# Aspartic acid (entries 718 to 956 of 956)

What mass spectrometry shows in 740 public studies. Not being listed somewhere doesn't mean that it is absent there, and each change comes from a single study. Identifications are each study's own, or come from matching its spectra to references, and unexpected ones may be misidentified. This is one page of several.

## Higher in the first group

Bacteroides caecimuris culture vs uninoculated medium, in culture supernatant of Bacteroides caecimuris grown anaerobically in modified BHI broth vs uninoculated modified BHI broth processed like culture supernatants: 1.6× (n=4)
Enterococcus faecalis culture vs uninoculated medium, in culture supernatant of Enterococcus faecalis grown anaerobically in modified BHI broth vs uninoculated modified BHI broth processed like culture supernatants: 1.5× (n=4)
lactate plus nitrate vs nitrate alone, in Veillonella parvula cells grown anaerobically in SK medium: 14× (n=3)
lactate plus nitrate vs nitrate alone, in spent culture medium of Veillonella parvula grown anaerobically in SK medium: 4.9× (n=3)
4 h methionine removal vs 0 h (methionine-supplemented), in met6 knockout Saccharomyces cerevisiae CEN.PK cells: 5.1× (n=3)
15 h methionine removal vs 0 h (methionine-supplemented), in met6 knockout Saccharomyces cerevisiae CEN.PK cells: 2.9× (n=3)
2 h after SAM withdrawal vs 0 h, in SAM1 SAM2 double-knockout Saccharomyces cerevisiae cells (CEN.PK): 1.6× (n=3)
4 h after SAM withdrawal vs 0 h, in SAM1 SAM2 double-knockout Saccharomyces cerevisiae cells (CEN.PK): 2.9× (n=3)
6 h after SAM withdrawal vs 0 h, in SAM1 SAM2 double-knockout Saccharomyces cerevisiae cells (CEN.PK): 4.1× (n=3)
15 h after SAM withdrawal vs 0 h, in SAM1 SAM2 double-knockout Saccharomyces cerevisiae cells (CEN.PK): 2.1× (n=3)
37 °C vs 30 °C growth temperature, in co-culture of Lentilactobacillus kefiri and Lactobacillus kefiranofaciens cells grown in MRS medium: 2.1× (n=10)
conventional microbiota vs germ-free, in feces of adult male Swiss Webster mice: 1.8× (n=3)
iron dextran infusion vs saline infusion, in feces of mice: 1.7× (n=27)
11 Gy irradiation vs not irradiated, both after saline infusion, in stool of mice: 2.1× (n=4)
specific pathogen free microbiota vs germ-free, in feces of adult male C57BL/6 mice: 1.7× (n=6)
muscle insulin receptor and IGF-1 receptor double knockout vs control, both saline-treated, in gastrocnemius muscle of mice: 2.1× (n=6)
mdx vs C57BL10 control, both sedentary, in gastrocnemius muscle of adult male mice: 2× (n=5)
7 days hindlimb immobilization vs control, in gastrocnemius muscle of 11-week-old male C57BL/6J mice: 2× (n=4)
IDH1 shRNA knockdown vs empty vector, in cultured human glioma cells transduced with vector: 1.8× (n=5)
day 3 workers vs newly emerged workers (day 0), in guts (crop removed) of Apis mellifera worker honeybees: 1.6× (n=15)
Rev-erbα/β cardiomyocyte knockout vs wild type, both on chow diet, in heart ventricle of male mice: 1.9× (n=3)
Rev-erbα/β cardiomyocyte knockout vs wild type, both on high-fat high-sucrose diet, in heart ventricle of male mice: 1.8× (n=3)
Rev-erb alpha/beta cardiomyocyte knockout vs wild type, both harvested at ZT18, in heart ventricles of 10-week-old male mice: 3.7× (n=3)
BAY 2402234 vs DMSO, in empty-vector cells, in human HOG oligodendroglioma cells expressing empty vector: 7.9× (n=8)
BAY 2402234 vs DMSO, in IDH1 R132H cells, in human HOG oligodendroglioma cells expressing IDH1 R132H: 4.6× (n=8)
P. falciparum-infected vs uninfected red blood cells, both untreated, in magnetically purified Plasmodium falciparum 3D7 trophozoite-infected human red blood cells vs uninfected human red blood cells: 2.9× (n=3, technical repeats)
OSM-S-106 (10x IC50, 2.5 h) vs no drug, in purified 3D7 Plasmodium falciparum-infected human red blood cells: 1.5× (n=3)
1000 nM methotrexate (24 h) vs vehicle, in human K562 cells: 2× (n=10)
SHIN1 (1.25 uM, 48 h) vs vehicle, both in 2000 nM folic acid, in human K562 cells: 2.5× (n=3)
100 nM folic acid for 4 days vs 2,000 nM folic acid, in human K562 cells: 1.7× (n=4)
100 nM folic acid for 8 days vs 2,000 nM folic acid, in human K562 cells: 1.9× (n=3)
blue LED (470 nm) vs white fluorescent light, 1 day at 300 µmol/(m2 s), in third leaf of red leaf lettuce (cv. Banchu Red Fire) seedlings grown hydroponically: 1.8× (n=4)
drought for 12 days vs well-watered, wild type, in rosette leaves of 3-week-old Arabidopsis thaliana Col-0 (DR5 line) plants: 1.7× (n=5)
38°C vs 28°C growth, mock-inoculated, in leaves of 14-day-old maize plants: 2.3× (n=5)
CDAHFD for 1 week vs standard chow diet, in liver of adult male C57BL/6J mice: 2.3× (n=6)
CDAHFD for 4 weeks vs standard chow diet, in liver of adult male C57BL/6J mice: 2.4× (n=6)
CDAHFD for 8 weeks vs standard chow diet, in liver of adult male C57BL/6J mice: 2.1× (n=6)
CDAHFD for 12 weeks vs standard chow diet, in liver of adult male C57BL/6J mice: 2.3× (n=6)
continuous isoflurane anesthesia vs cervical dislocation, in liver of adult male C57BL/6J mice: 2.9× (n=8)
pentobarbital anesthesia vs cervical dislocation, in liver of adult male C57BL/6J mice: 1.7× (n=8)
day 1 vs day 7 after birth, in liver of C57BL/6 mice: 1.9× (n=3)
11 Gy irradiation vs no irradiation, both after saline infusion, in liver of adult mice: 2.5× (n=4)
4T1 breast cancer (14 days) vs sham, in Nnmt knockout, in liver of adult female BALB/c mice: 1.5× (n=5)
CSF1-Fc vs saline, both fed, in liver of adult male C57BL/6J mice: 2.1× (n=4)
CSF1-Fc vs saline, both after 24 h fast, in liver of adult male C57BL/6J mice: 1.7× (n=4)
TCDD (30 µg/kg) vs vehicle in PkmΔDRE mice, in liver of male Pkm DRE-deletion (PkmΔDRE) mice: 1.6× (n=5)
hSPAR overexpression vs empty vector, in human MDA-MB-231 breast cancer cells: 4× (n=3)
hSPAR-C overexpression vs empty vector, in human MDA-MB-231 breast cancer cells: 3.9× (n=3)
AICAR (500 nM) vs vehicle, both in 2000 nM folic acid, in mouse erythroleukemia (MEL) cells: 4.7× (n=3)
SHIN1 (1.25 uM) vs vehicle, both in 2000 nM folic acid, in mouse erythroleukemia (MEL) cells: 3.2× (n=3)
100 nM folic acid for 4 days vs 2,000 nM folic acid, in mouse erythroleukemia (MEL) cells in culture: 1.7× (n=4)
100 nM folic acid for 6 days vs 2,000 nM folic acid, in mouse erythroleukemia (MEL) cells in culture: 2.8× (n=3)
100 nM folic acid for 8 days vs 2,000 nM folic acid, in mouse erythroleukemia (MEL) cells in culture: 3.6× (n=3)
maturity period vs expansion period, in mother bulbs of field-grown Corydalis yanhusuo: 1.8× (n=3)
BCS plus copper chloride vs BCS alone, in human NALM6 leukemia cells: 16× (n=3)
carboplatin-resistant vs parental, in human OVCAR-5 cells: 1.7× (n=3)
4 °C with agitation vs 22 °C with agitation, day 14 of storage, in donated human platelet concentrates in plasma: 1.7× (n=8)
4 °C without agitation vs 22 °C with agitation, day 14 of storage, in donated human platelet concentrates in plasma: 1.6× (n=8)
monocrotaline with vehicle vs control, in right ventricular free wall of adult male rats: 1.8× (n=10)
germinated 24 h (30 °C, 6 h light, 110% water) vs soaked 5 h, in seeds of cowpea (Vigna unguiculata): 94× (n=3)
early imbibition at 25°C (12 h) vs dry seeds, in seeds of Lens culinaris cv. Anicia: 6.3× (n=3)
early imbibition at 30°C (8 h) vs dry seeds, in seeds of Lens culinaris cv. Anicia: 6.2× (n=3)
BCS with CuCl2 rescue vs BCS alone, in human SEM leukemia cells: 2.3× (n=3)
AOX overexpression vs RFP, both treated with 50 uM BCS, in human SEM leukemia cells overexpressing AOX vs human SEM leukemia cells expressing RFP: 1.8× (n=3)
pyruvate and uridine supplementation vs none, both with 50 uM BCS, in human SEM leukemia cells: 1.8× (n=3)
pyruvate and uridine vs vehicle, in SLC31A1 knockout cells, in human SEM leukemia cells expressing Cas9 and an SLC31A1-targeting sgRNA: 2.1× (n=3)
rewatering for 15 days after drought vs well-watered control, in shoots of six-month-old potted Haloxylon salicornicum seedlings: 3.4× (n=4)
streptozotocin vs control, in skeletal muscle of mice: 1.6× (n=6)
pasture-finished vs grain-finished, in cooked pectoralis profundus muscle of Black Angus cattle: 1.9× (n=18)
E8I-Cre ATF4 transgene expression vs no-Cre control, in CD3/CD28-activated OT-1 T cells from mouse splenocytes: 1.9× (n=4)
fasting for 4 hours vs fed ad libitum, in whole Caenorhabditis elegans worms: 2× (n=3)

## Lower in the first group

antimycin and myxothiazol (24 h) vs ethanol vehicle, in wild-type cells, in human 143B osteosarcoma cells: 3.1× (n=3)
antimycin and myxothiazol (24 h) vs ethanol vehicle, in ScURA-expressing cells, in human 143B osteosarcoma cells: 4.3× (n=3)
MDI differentiation day 4 vs undifferentiated, in mouse 3T3-L1 cells: 2.5× (n=3)
MDI differentiation day 8 vs undifferentiated, in mouse 3T3-L1 cells: 4.9× (n=3)
ascorbate vs no ascorbate (24 h), in unpaired adult female Schistosoma mansoni worms cultured in vitro: 1.8× (n=5)
glutamine deprivation (24 h) vs untreated, in human BIN-67 ovarian cancer cells: 42× (n=4)
bacitracin and streptomycin vs no antibiotics, both on normal diet, in blood plasma of rats: 1.6× (n=6)
LCT-MCT ketogenic diet vs control diet, in plasma of mice bearing A375 human melanoma xenografts: 1.6× (n=10)
LCT-MCT ketogenic diet vs control diet, in plasma of mice bearing WM3311 human melanoma xenografts: 1.6× (n=10)
isoflurane overdose vs cervical dislocation, in serum of adult male C57BL/6J mice: 2.6× (n=7)
ketamine anesthesia vs cervical dislocation, in serum of adult male C57BL/6J mice: 2× (n=7)
trauma patients vs healthy volunteers, in serum from adult volunteers vs serum from healthy adult volunteers: 2.3× (n=6)
ozone vs air exposure, both on antibiotic-treated water, in serum of adult male C57BL/6J mice: 1.5× (n=7)
16 h fast vs fed, SIRT1 overexpression, in serum of 15-month-old male mice: 1.8× (n=7)
4 h fast vs fed, SIRT1 overexpression, in serum of 15-month-old male mice: 1.6× (n=7)
4 h fast vs fed, SIRT6 overexpression, in serum of 15-month-old male mice: 1.6× (n=6)
STZ plus high-fat diet (STAM) vs control at 7 weeks of age, in serum of male C57BL/6 STAM-model mice at 7 weeks of age: 3.1× (n=5)
LPS + IFN-gamma (18 h) vs untreated, in wild-type cells, in bone marrow-derived macrophages from mice: 2.3× (n=4)
LPS + IFN-gamma (18 h) vs untreated, in Hif1a knockout cells, in bone marrow-derived macrophages from mice: 5× (n=4)
LPS (24 h) vs untreated, in wild type, in mouse bone marrow-derived macrophages: 1.8× (n=5)
LPS (24 h) vs untreated, in Nos2 knockout, in mouse bone marrow-derived macrophages: 2× (n=5)
LPS priming and ATP stimulation vs untreated, in bone marrow-derived macrophages from mice, cultured with L929-conditioned medium: 1.6× (n=4)
heat-killed vs live E. coli (MOI 25, 18 h), in bone marrow-derived macrophages from mice: 1.9× (n=3)
live E. coli (18 h) vs untreated, wild type, in bone marrow-derived macrophages differentiated in culture from mice: 1.5× (n=3)
heat-killed E. coli (18 h) vs untreated, wild type, in bone marrow-derived macrophages differentiated in culture from mice: 2× (n=3)
β-glucan training then LPS restimulation vs naive, in bone marrow-derived macrophages from C57BL/6 mice, differentiated in culture with M-CSF: 2× (n=8)
0.05 µM rotenone vs untreated (24 h), in human BT-474 breast cancer cells: 3× (n=3)
0.1 µM rotenone vs untreated (24 h), in human BT-474 breast cancer cells: 2.6× (n=3)
1 µM rotenone vs untreated (24 h), in human BT-474 breast cancer cells: 2× (n=3)
2 µM rotenone vs untreated (24 h), in human BT-474 breast cancer cells: 2× (n=3); this study has 3 more such comparisons
5 µM Fasnall vs vehicle, in human BT-474 breast cancer cells: 1.8× (n=3)
1 uM Fasnall vs untreated, in human BT-474 breast cancer cells (intracellular metabolites): 2× (n=3)
5 uM Fasnall vs untreated, in human BT-474 breast cancer cells (intracellular metabolites): 2.3× (n=3)
cultivar Kasalath (indica) vs cultivar Nipponbare (japonica), in mature seeds (caryopses) of rice: 4.6× (n=4)
MCJ knockout vs wild type, in CD8 CAR-T cells generated in vitro from mouse lymph node and spleen T cells: 3.1× (n=3)
PRODH2 overexpression vs empty vector control, in human CD8+ T cells cultured and transduced with lentivirus: 2.2× (n=5)
G6pd knockout vs G6pd control, in activated splenic naive CD8+ T cells from male C57BL/6J mice, cultured with anti-CD3, anti-CD28 and IL-2 for 24 h: 1.6× (n=3)
high-fat diet (placebo water) vs chow diet, in cecal contents of 129S1/SvImJ mice: 2.7× (n=4)
high-fat diet (placebo water) vs chow diet, in cecal contents of 129S6/SvEvTac mice: 4.3× (n=4)
high-fat diet (placebo water) vs chow diet, in cecal contents of C57BL/6J mice: 7× (n=3)
metronidazole vs placebo, both on high-fat diet, in cecal contents of 129S1/SvImJ mice: 3.2× (n=4); this study has 3 more such comparisons
wild-type C. difficile R20291 infection vs uninfected, in cecal contents of gnotobiotic Swiss Webster mice colonized with B. thetaiotaomicron, C. sporogenes and E. coli: 2.8× (n=4)
wild-type vs toxin-deficient C. difficile R20291 infection, in cecal contents of gnotobiotic Swiss Webster mice colonized with B. thetaiotaomicron, C. sporogenes and E. coli: 3.3× (n=5)
14SM colonization vs germ-free, both on fiber-free diet, in cecal contents of BALB/c mice colonized with a 14-member synthetic human gut microbiota vs cecal contents of germ-free BALB/c mice: 2.1× (n=4)
ampicillin vs vehicle, both with mock gavage, in cecum tissue of 8-week-old female C57BL/6J mice: 1.9× (n=5)
IACS-010759 (100 nM, 24 h) vs DMSO control, in human colorectal cancer cell lines Colo205 and LIM1215 (pooled): 7.5× (n=6)
streptozotocin-induced type 1 diabetes vs vehicle, in cortex of microwave-fixed adult mice: 1.5× (n=7)
ridA Rid2 Rid7 triple knockout vs wild type, in Salmonella enterica serovar Typhimurium cells grown in M9 minimal medium: 2.1× (n=6)
ridA knockout vs wild type, in Salmonella enterica cells grown in M9 minimal medium: 2.7× (n=6)
ridA Rid2 Rid7 triple knockout vs wild type, in Salmonella enterica cells grown in M9 minimal medium: 1.7× (n=6)
MIPS15 (1 µM, 5 h) vs DMSO, in cultured bloodstream-form Trypanosoma brucei brucei strain 427 cells: 1.6× (n=4)
4 °C vs -1 °C, both at salinity 32, in axenic cultures of the sea-ice diatom Nitzschia lecointei: 1.9× (n=3)
vcdRP expression plasmid vs empty plasmid in vcdRP deletion, exponential phase, in Vibrio cholerae cells grown in LB medium: 4.1× (n=3)
GSH1 deletion vs wild type, in Saccharomyces cerevisiae cells grown in synthetic complete medium: 1.8× (n=5)
ccpA mutant vs wild type, 3 h, in Staphylococcus aureus UAMS-1 cells grown in TSB with 14 mM glucose: 1.8× (n=3)
Turicimonas muris culture vs uninoculated medium, in culture supernatant of Turicimonas muris grown anaerobically in modified BHI broth vs uninoculated modified BHI broth processed like culture supernatants: 28× (n=4)
0.15 mM MnCl2 for 60 min vs untreated, yqgC sodA deletion, in Bacillus subtilis CU1065 cells grown in LB: 3.4× (n=3)
48 h vs 6 h of growth in CHG medium, in anaerobic liquid cultures of Fusobacterium nucleatum (cells and medium): 4.2× (n=3)
high-dose P-SSP7 infection vs no virus, 24 h, in non-axenic Prochlorococcus MED4 cultures with associated heterotrophic bacteria: 5.1× (n=3)
high-dose P-SSP7 infection vs no virus, 36 h, in non-axenic Prochlorococcus MED4 cultures with associated heterotrophic bacteria: 14× (n=3)
high-dose P-SSP7 infection vs no virus, 48 h, in non-axenic Prochlorococcus MED4 cultures with associated heterotrophic bacteria: 23× (n=3)
low-dose P-SSP7 infection vs no virus, 48 h, in non-axenic Prochlorococcus MED4 cultures with associated heterotrophic bacteria: 6× (n=3)
medium conditioned 24 h by pulmonary artery smooth muscle cells vs fresh growth medium, in complete vascular smooth muscle cell growth medium vs complete vascular smooth muscle cell growth medium, not exposed to cells: 3.3× (n=3)
glutamine-free medium vs regular medium, in mitochondrial fraction of patient-derived H3K27M diffuse intrinsic pontine glioma cells: 3.8× (n=6)
glutamine-free medium vs regular medium, in nuclear fraction of patient-derived H3K27M diffuse intrinsic pontine glioma cells: 3.7× (n=6)
glutamine-free medium vs regular medium with glutamine, in human DIPG IV H3K27M glioma cells: 39× (n=3)
glutamine-free medium with alpha-ketoglutarate vs regular medium with glutamine, in human DIPG IV H3K27M glioma cells: 11× (n=3)
glutamine-free medium vs regular medium with glutamine, in human DIPG XVII H3K27M glioma cells: 6.1× (n=3)
glutamine-free medium vs regular medium with glutamine, in culture medium of human DIPG IV H3K27M glioma cells: 140× (n=3)
glutamine-free medium with alpha-ketoglutarate vs regular medium with glutamine, in culture medium of human DIPG IV H3K27M glioma cells: 28× (n=3)
5 nM rotenone vs vehicle (DMSO), in whole zebrafish embryos at 48 h post-fertilization: 2.6× (n=3)
healthy human fecal microbiota transplantation vs untreated, in feces of gnotobiotic C57BL/6 mice colonized with ulcerative colitis patient gut microbiota: 2.3× (n=9)
Bacteroides thetaiotaomicron mono-colonization vs germ-free, in feces of adult male Swiss Webster mice: 1.9× (n=4)
Citrobacter portucalensis mono-colonization vs germ-free, in feces of adult male Swiss Webster mice: 2.5× (n=8)
Fh1 knockout vs Fh1fl/fl, both with non-targeting siRNA, in mouse Fh1-/- kidney-derived cell clones CL1 and CL19 vs mouse Fh1fl/fl kidney-derived cells: 3.3× (n=5)
SUCLA2-mutant patient vs control fibroblasts, standard culture, in cultured human fibroblasts from patients: 2.7× (n=7)
SUCLA2-mutant patient vs control fibroblasts, after 5 days in low serum, in cultured human fibroblasts from patients: 2.7× (n=7)
high temperature vs control temperature, 7 days, in flag leaves of bread wheat cultivar Sonalika: 2.8× (n=6)
high temperature vs control temperature, 10 days, in flag leaves of stay-green bread wheat genotype: 1.7× (n=6)
CKi (8 h) vs untreated, in cultured human glioblastoma cells: 2.2× (n=3)
experienced foragers vs newly emerged workers (day 0), in guts (crop removed) of Apis mellifera worker honeybees: 1.9× (n=11)
glial Ak1 knockdown vs control, in heads of adult Drosophila melanogaster: 1.9× (n=3)
ischemia-reperfusion injury vs no injury, in sedentary rats, in hearts of Sprague-Dawley rats, ex vivo perfused: 2.9× (n=10)
ischemia-reperfusion injury vs no injury, in exercise-trained rats, in hearts of Sprague-Dawley rats, ex vivo perfused: 1.9× (n=8)
LPS (3 mg/kg, 18 h) vs sham control, in hearts of young adult (10-week-old) male C57BL/6J mice: 1.6× (n=6)
ZT18 vs ZT6 in wild type, in heart ventricles of 10-week-old male mice: 3.1× (n=3)
SDHB knockout vs wild type, in human HEK293T cells: 5.1× (n=6)
UQCRC1 knockout vs wild type, in human HEK293T cells: 7.8× (n=6)
MuRF1 shRNA vs scrambled shRNA, no stretch, in culture medium of HL-1 atrial cardiomyocyte cells transduced with MuRF1 shRNA adenovirus vs culture medium of HL-1 atrial cardiomyocyte cells transduced with scrambled shRNA adenovirus: 2× (n=6)
SNAT2 knockout (no doxycycline) vs SNAT2 re-expressed (doxycycline), in mouse HY15549 iSNAT2 KPC pancreatic cancer cells (endogenous Slc38a2 deleted, dox-inducible human SLC38A2): 3.4× (n=5)
compound 25 vs DMSO, in magnet-purified trophozoite-stage Plasmodium falciparum 3D7-infected human red blood cells: 2× (n=4)
atovaquone (10x IC50, 2.5 h) vs no drug, in MACS-purified trophozoite-stage Plasmodium falciparum 3D7 infected red blood cells: 1.6× (n=3)
atovaquone (10x IC50, 2.5 h) vs no drug, in MACS-purified trophozoite-stage Plasmodium falciparum Dd2 infected red blood cells: 2× (n=3)
atovaquone vs DMSO control, in MACS-purified Plasmodium falciparum 3D7 infected human red blood cells at about 24 h post-invasion: 1.5× (n=9)
Dars2 knockout vs control, both Dars2 fl/fl mice given tamoxifen, in intestinal epithelial cells from the proximal small intestine of adult Dars2 fl/fl mice: 5.9× (n=8)
fragile X syndrome vs isogenic control, in human iPSC-derived forebrain excitatory neurons after 4 weeks of maturation: 2.6× (n=3)
FDX2 loss (doxycycline withdrawal for 5 days) vs FDX2 expressed (with doxycycline), in human JHOC5 ovarian cancer cells with doxycycline-inducible FDX2 knockout: 2.4× (n=4)
Fh1 knockout vs Fh1 floxed, both with Cas9 only, in Fh1 floxed mouse kidney epithelial cells expressing Cas9: 2.7× (n=3)
Fh1 knockout vs Fh1 floxed, both with Cas9 only, in Fh1 floxed mouse kidney epithelial cells expressing Cas9: 6.7× (n=3)
olaparib (320 uM, 24 h) vs untreated, in human Kuramochi ovarian cancer cells, drug-naive parental: 2.1× (n=3)
olaparib (320 uM, 24 h) vs untreated, in resistant cells, in human Kuramochi ovarian cancer cells adapted to 320 uM olaparib: 2× (n=3)
starvation (4 h) vs feeding (4 h), both empty vector RNAi, in L1 larvae of Caenorhabditis elegans: 3× (n=3)
ndufs2-/- vs wild type, in whole 7-day-old zebrafish larvae: 2.5× (n=3)
red LED (680 nm) vs white fluorescent light, 1 day at 300 µmol/(m2 s), in third leaf of red leaf lettuce (cv. Banchu Red Fire) seedlings grown hydroponically: 1.6× (n=5)
2.0% PEG6000 vs no PEG6000 in AtGolS2 line 5, in leaves of in vitro cultured hybrid aspen T89 shoots: 2.4× (n=5)
elevated CO2 (600 ppm) vs ambient CO2, 30 days, in leaves of field-grown Panicum maximum plants: 3.8× (n=4)
Cochliobolus heterostrophus inoculation vs mock, both after heat stress and return to 28°C, in leaves of 14-day-old maize plants: 1.9× (n=4)
day 21 vs day 7 after birth, in liver of C57BL/6 mice: 4.4× (n=5)
day 28 vs day 7 after birth, in liver of C57BL/6 mice: 6× (n=5)
day 56 vs day 7 after birth, in liver of C57BL/6 mice: 7.6× (n=5)
intermittent fasting vs ad libitum feeding, in Tbx3 knockout mice, in liver of adult mice: 1.9× (n=3)
db/db vs WT, both exposed to room air, in lungs of 10-week-old female db/db mice vs lungs of 10-week-old female WT C57BL/6J mice: 1.8× (n=8)
hyperoxia (>95% O2) vs room air, saline-treated, in lungs of adult male C57BL/6 mice: 1.8× (n=3)
hyperoxia (>95% O2) vs room air, saline-treated, in lungs of adult female C57BL/6 mice: 2.5× (n=3)
PIK3CA E545K mutant vs wild type, in human MCF7 breast cancer cells with PIK3CA: 2.3× (n=5)
radioresistant vs parental cells, in human MDA-MB-231 breast cancer cells: 1.6× (n=5)
BCS vs vehicle, in human NALM6 leukemia cells: 2.5× (n=3)
BCS vs vehicle, in human NALM6 leukemia cells: 11× (n=3)
BCS copper chelation (6-8 days) vs vehicle, in human NALM6 B-cell acute lymphoblastic leukemia cells: 15× (n=3)
ADDA 5 complex IV inhibitor (24 h) vs vehicle, in human NALM6 B-cell acute lymphoblastic leukemia cells: 2.3× (n=3)
branched chain alpha-ketoacids (8 h) vs control, in primary human pulmonary artery smooth muscle cells: 1.6× (n=6)
bilirubin (41 µM, 12 h) vs DMSO, infected cells, in human red blood cells cultured in vitro: 1.5× (n=5)
streptozotocin-induced diabetes (12 weeks) vs vehicle control, in retina of C57BL/6 mice: 2.4× (n=5)
soaked 5 h vs control (unsoaked) seeds, in seeds of cowpea (Vigna unguiculata): 20× (n=3)
SLC31A1 knockout vs intergenic control sgRNA, in human SEM leukemia cells: 1.8× (n=6)
BCS vs vehicle, in human SEM leukemia cells: 2.6× (n=3)
SLC31A1 knockout vs control intergenic sgRNA, both expressing RFP, in human SEM leukemia cells expressing RFP: 4× (n=3)
50 uM BCS for 14 days vs vehicle, in RFP-expressing cells, in human SEM leukemia cells expressing RFP: 2.7× (n=3)
50 uM BCS for 14 days vs vehicle, in AOX-overexpressing cells, in human SEM leukemia cells overexpressing AOX: 1.5× (n=3)
BCS vs vehicle, in human SEM leukemia cells: 2.4× (n=3)
SLC31A1 knockout vs control sgRNA, both vehicle, in human SEM leukemia cells expressing Cas9 and an SLC31A1-targeting sgRNA vs human SEM leukemia cells expressing Cas9 and a control intergenic sgRNA: 2.4× (n=3)
BCS copper chelation (6-8 days) vs vehicle, in human SEM B-cell acute lymphoblastic leukemia cells: 5× (n=3)
ADDA 5 complex IV inhibitor (24 h) vs vehicle, in human SEM B-cell acute lymphoblastic leukemia cells: 1.7× (n=3)
12 h vs 2 min after shift from high CO2 to ambient air, in shoots of 2-week-old Arabidopsis thaliana Col plants grown under high CO2: 1.8× (n=3)
24 h vs 2 min after shift from high CO2 to ambient air, in shoots of 2-week-old Arabidopsis thaliana Col plants grown under high CO2: 1.6× (n=3)
12 h vs 2 min after shift from high CO2 to ambient air, cytGLYK line, in shoots of 2-week-old Arabidopsis thaliana Col plants grown under high CO2: 2.1× (n=3)
24 h vs 2 min after shift from high CO2 to ambient air, cytGLYK line, in shoots of 2-week-old Arabidopsis thaliana Col plants grown under high CO2: 2.4× (n=3)
nitrogen deficiency vs nitrogen sufficient, both well watered, in shoots of Arabidopsis thaliana accession Col-0: 1.5× (n=6)
nitrogen deficiency vs nitrogen sufficient, both well watered, in shoots of Arabidopsis thaliana accession Bur-0: 1.7× (n=7)
20 min vs 0 min of incubation with 2.4 µM palmitic acid, in mitochondria isolated from skeletal muscle of female C57BL/6J mice, incubated in vitro with substrates: 8× (n=5)
20 min vs 0 min of incubation with 9.6 µM palmitic acid, in mitochondria isolated from skeletal muscle of female C57BL/6J mice, incubated in vitro with substrates: 9.1× (n=5)
hMPV 15 h vs hMPV 0 h, in human small airway epithelial cells in culture: 1.6× (n=3)
ASCL1-high neuroendocrine floaters vs ASCL1-low non-neuroendocrine stickers, in small cell lung cancer cells derived from Rb1/Trp53 floxed (RP) mouse tumours: 2.1× (n=10)
7 Gy irradiation vs not irradiated, both saline-infused, in spleen of mice: 2.5× (n=4)
8 Gy irradiation vs not irradiated, both saline-infused, in spleen of mice: 2.2× (n=4)
9 Gy irradiation vs not irradiated, both saline-infused, in spleen of mice: 3.7× (n=4)
10 Gy irradiation vs not irradiated, both saline-infused, in spleen of mice: 3.4× (n=4); this study has 5 more such comparisons
cecal ligation and puncture vs sham, both given 12C-serine, in spleen of mice: 1.6× (n=4)
ginsenosides (0.25 mg/mL, 12 h) vs untreated, in cultured human tumor cells: 1.6× (n=6)
human IMPDH2 S160del overexpression vs uninjected, in whole stage 41 Xenopus tropicalis tadpoles: 1.6× (n=5)

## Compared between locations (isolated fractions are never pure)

portal vein plasma vs cardiac plasma, both on chow diet, in Mus musculus blood plasma: 2.6× higher (n=8)
ccRCC tumour vs adjacent normal kidney, both sampled intraoperatively in vivo, in Homo sapiens: 2× higher (n=5)
colon vs ileum, in gastrointestinal tract samples of dogs: 13× lower (n=6)
colon vs ileum, in intestinal contents of healthy adult dogs: 8.8× lower (n=6)
galea vs brain, day 3 post-infection, in Mus musculus tissue homogenate supernatant: 2.6× lower (n=5)
ileum vs duodenum, in gastrointestinal tract samples of dogs: 3.7× lower (n=6)
kidney vs liver, in Mus musculus: 5.8× higher (n=3)
kidney vs liver, in Mus musculus: 11× higher (n=3)
leaf vs acorn, in Quercus ilex: 5.6× lower (n=3)
liver vs kidney, in Mus musculus: 6.1× lower (n=3)
liver vs heart, in Mus musculus: 3.5× lower (n=8)
liver vs pancreas cancer cell lines, in Homo sapiens: 1.7× lower (n=25)
liver vs heart interstitial fluid, in Mus musculus interstitial fluid: 9.7× lower (n=8)
lung vs heart interstitial fluid, in Mus musculus interstitial fluid: 2.5× lower (n=8)
175 m vs deep chlorophyll maximum, in suspended particulate matter from the North Pacific Subtropical Gyre collected on 0.2 um filters: 5.2× lower (n=33)
CNS vs spleen, on copper replete diet, in Homo sapiens: 2.1× lower (n=6)
tumor interstitial fluid vs plasma, in Mus musculus: 8.2× higher (n=14)